# Escherichia coli ibpB (Small heat shock protein IbpB) [P0C058]

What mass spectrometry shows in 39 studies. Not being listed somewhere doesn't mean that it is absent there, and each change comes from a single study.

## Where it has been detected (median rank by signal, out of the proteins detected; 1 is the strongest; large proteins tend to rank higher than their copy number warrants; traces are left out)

cultured cells (Escherichia coli with Piromyces finnis) [no. 160 of 1600 (1 study)]
cultured cells (Escherichia coli with Escherichia virus T7) [no. 420 of 2700 (1 study)]
cultured cells [no. 750 of 1900 (28 studies, middle half 540 to 1200)]

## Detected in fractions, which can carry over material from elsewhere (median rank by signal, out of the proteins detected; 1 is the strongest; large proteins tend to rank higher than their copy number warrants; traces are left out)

cultured cells, insoluble fraction [no. 250 of 2100 (1 study)]
cultured cells, Tris/SDS-soluble fraction [no. 170 of 650 (1 study)]

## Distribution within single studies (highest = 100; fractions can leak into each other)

fractions of cultured cells: Tris/SDS-soluble fraction 100, Tris/Triton X-100-soluble fraction 36, Tris-soluble fraction 4

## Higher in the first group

biofilms of Escherichia coli strain Ec223; TMN vs water control: 19-fold (n=4)
biofilms of Escherichia coli variant TMN_1 derived from strain Ec223; TMN vs water control: 50-fold (n=4)
biofilms of Escherichia coli strain Ec775; TMN vs water control: 1.8-fold (n=4)
Escherichia coli MG1655 cells grown in LB; dnaKJ deletion vs wild type: 77-fold (n=2)
Escherichia coli MG1655 cells grown in LB; dnaKJ and lon deletion vs wild type: 110-fold (n=2)
Escherichia coli K-12 cells; editing-deficient IleRS vs wild-type IleRS, both with clpB deletion and valine added: quantified only in ed dclpB Val (n=4)
Escherichia coli K-12 cells; valine added vs no addition, editing-deficient IleRS with clpB deletion: 4.3-fold (n=4)
Escherichia coli K-12 cells; norvaline added vs no addition, editing-deficient IleRS with clpB deletion: 1.9-fold (n=4)
Escherichia coli BW25113 total proteome; combined ettA, uup, yheS and ybiT deletion vs wild type: 1.7-fold (n=2)
Escherichia coli clinical isolate FI10 cultures in LB medium; recA deletion vs wild type, both treated with ciprofloxacin: quantified only in recA deletion (n=6)
Escherichia coli BW25113 cells grown anaerobically in LB with nitrate; tusA deletion vs wild type: quantified only in ΔtusA (n=3)
engineered formatotrophic Escherichia coli K4 strains carrying the mevalonate pathway plasmid; K4M* strain vs K4e parental strain, during mevalonate production: 3.5-fold (n=4)
engineered formatotrophic Escherichia coli K4 strains carrying the mevalonate pathway plasmid; evolved K4Me1 vs K4e parental strain, during mevalonate production: 13-fold (n=4)
engineered formatotrophic Escherichia coli K4 strains carrying the mevalonate pathway plasmid; evolved K4Me2 vs K4e parental strain, during mevalonate production: 3.7-fold (n=4)
Escherichia coli BLR(DE3) cells grown in Luria Bertani broth; stationary phase (22 h) vs exponential phase (3 h): 5.1-fold (n=5)
Escherichia coli BW25113 cells grown in Mueller Hinton broth, stationary phase; tolC ybjP double deletion vs wild type, stationary phase: 2-fold (n=3)

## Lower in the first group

Escherichia coli BW25113 cultures; CP4-57 prophage deletion vs wild type, mid-log in LB: 2-fold (n=3)
Escherichia coli BW25113 cultures; ssrA deletion vs wild type, mid-log in LB: 2.2-fold (n=3)
Escherichia coli BW25113 cultures carrying the pMW118 vector; CP4-57 prophage deletion vs wild type, both with pMW118 vector: 2.1-fold (n=3)
Escherichia coli MG1655 cultures; CP4-57 prophage deletion vs wild type, mid-log in LB: 1.7-fold (n=3)
Escherichia coli MG1655 cultures; ssrA deletion vs wild type, mid-log in LB: 4.5-fold (n=3)
Escherichia coli K-12 cultures grown in LB; carbon starvation (4 h in M9 salts without carbon) vs exponential growth in LB: 120-fold (n=2)
Escherichia coli ATCC 25922 grown to early stationary phase in Mueller-Hinton broth; nitroxoline-resistant mutant M7 vs wild type: 2.3-fold (n=4)
engineered formatotrophic Escherichia coli K4 strains; evolved K4Me1 vs K4e parental strain: 2.6-fold (n=3)
engineered formatotrophic Escherichia coli K4 strains; evolved K4Me2 vs K4e parental strain: 2.9-fold (n=3)
soluble fraction of E. coli delta metC cells grown in minimal medium to stationary phase; Resc4 expression vs natural metC expression: 3.7-fold (n=3)

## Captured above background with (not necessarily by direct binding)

pull-downs from Escherichia coli MG1655 lysate with immobilized DXPS-ABP 1 adducts; DXPS-ABP 1 adduct pull-down vs biotin control: 8.8-fold (n=3, technical repeats)

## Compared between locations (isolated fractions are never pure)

Escherichia coli K-12 MG1655 cells grown in LB to early stationary phase; Tris/Triton X-100-soluble fraction vs Tris-soluble fraction: 13-fold higher (n=3)
Escherichia coli K-12 MG1655 cells grown in LB to early stationary phase; Tris/SDS-soluble fraction vs Tris-soluble fraction: 27-fold higher (n=3)
Escherichia coli cultured cells; outer membrane vesicles vs parent whole bacteria: quantified only in OMVs (n=3)